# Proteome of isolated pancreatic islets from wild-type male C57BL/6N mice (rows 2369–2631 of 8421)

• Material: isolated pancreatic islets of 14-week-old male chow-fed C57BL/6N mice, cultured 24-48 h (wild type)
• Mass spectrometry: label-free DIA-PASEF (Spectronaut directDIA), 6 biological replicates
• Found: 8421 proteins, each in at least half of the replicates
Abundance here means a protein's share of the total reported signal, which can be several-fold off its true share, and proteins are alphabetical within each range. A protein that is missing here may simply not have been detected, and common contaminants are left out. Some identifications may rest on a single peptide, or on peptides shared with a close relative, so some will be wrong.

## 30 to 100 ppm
• Abhd6
• Abi1
• Acot11
• Acsl1
• Acss2
• Afg2a
• Agpat1
• Ahcyl1
• Aldh1b1
• Anapc5
• Ank2
• Anxa3
• Ap3s2
• Arl1
• Armcx3
• Arpp19
• Ascc1
• Ate1
• Atp6v0a2
• Atxn2
• B2m
• Bacc1
• Bag1
• Bag2
• Bcat2
• Bckdk
• Becn1
• Blvrb
• Casr
• Cbr3
• Ccdc90b
• Ccpg1
• Cdc16
• Cdk5
• Cep170
• Cert1
• Chchd6
• Chic1
• Chlsn
• Chp1
• Clpb
• Clybl
• Cmtm4
• Cog6
• Col6a6
• Commd1
• Cops7b
• Coq4
• Coq9
• Coro1c
• Cpsf7
• Crip1
• Crmp1
• Ctdp1
• Cul4a
• Cwc15
• Cyb561
• Dcaf1
• Dnajb4
• Dnajc1
• Eefsec
• Ehhadh
• Eif2s3y
• Emc3
• Eml1
• Eno3
• Enpep
• Epdr1
• Ermp1
• Exd2
• Exoc3
• Exoc5
• Fah
• Fam234b
• Fam91a1
• Fdx2
• Fen1
• Fxr2
• Gabarapl2
• Gclm
• Gdpgp1
• Glyr1
• Gmpr2
• Gng10
• Gng5
• Grsf1
• Gsta3
• Gtf2a1
• H2-K1
• Hapln1
• Hbs1l
• Hccs
• Hdgfl2
• Hectd1
• Herc4
• Hmox1
• Hspa14
• Ica1
• Idi1
• Ik
• Ilk
• Inpp5f
• Isca1
• Itpka
• Kpna2
• Kpna6
• Larp4
• Larp4b
• Lmbrd1
• Lmf1
• Lrba
• Lsm7
• Ltn1
• Lum
• Map3k15
• Marveld1
• Mat2b
• Mcrip1
• Meak7
• Mon2
• Mov10
• Mpi
• Mrpl18
• Mrpl40
• Mrrf
• Msra
• Mtif2
• Mtpap
• Mtrex
• Mvb12a
• Naa15
• Nanp
• Nbl1
• Ncstn
• Ndufa11
• Nek9
• Nell1
• Nfs1
• Nfu1
• Nova1
• Ntrk3
• Nucks1
• Nudcd3
• Nup107
• Omd
• Opa3
• Otud4
• Oxa1l
• Oxr1
• Pabpn1
• Pacc1
• Pacsin2
• Paf1
• Pcbd2
• Pcbp3
• Pclo
• Pcmtd1
• Pctp
• Pde6d
• Pds5a
• Pi4kb
• Pigk
• Pkn2
• Pkp4
• Plbd2
• Plg
• Pnpt1
• Poldip3
• Polr2a
• Ppil1
• Ppp1cb
• Ppp2r2a
• Ppp4r3b
• Prkag1
• Prkar1b
• Prp4k
• Prpf38b
• Prpf40a
• Prrc2a
• Ptrhd1
• Pym1
• Rab23
• Rabep1
• Rad21
• Ranbp2
• Rbp4
• Rfk
• Rheb
• Rhot1
• Rhot2
• Ric8a
• Rimbp2
• Rnf157
• Rnf20
• Rnmt
• Rpl14
• Rps21
• Rptor
• Rufy1
• Sarm1
• Scaf4
• Scrib
• Sec61a1
• Selenoo
• Selenop
• Septin8
• Serpini1
• Setd3
• Setd7
• Sft2d3
• Shpk
• Sigmar1
• Slc35b1
• Slc4a7
• Smim1
• Smpd1
• Snrnp40
• Snrpc
• Snx27
• Son
• Sphk2
• Srm
• St6gal1
• Strip1
• Sumo2
• Supt6h
• Syne2
• Synj1
• Synpr
• Synrg
• Syt2
• Syt7
• Tacc1
• Tapbp
• Tbc1d17
• Tbc1d23
• Tbc1d8b
• Thnsl1
• Thoc2
• Thoc3
• Tmem104
• Tmem258
• Tmod3
• Tmsb10
• Tnpo3
• Tppp3
• Tsfm
• Ttyh2
• Uba3
• Ube2j1
• Ugt1a6
• Unc45a
• Vkorc1l1
• Vta1
• Vwa7
• Wdr12
• Wdr5
• Wnk1
• Xrn2
• Ylpm1
• Ythdf3
• Zfx
• Znf638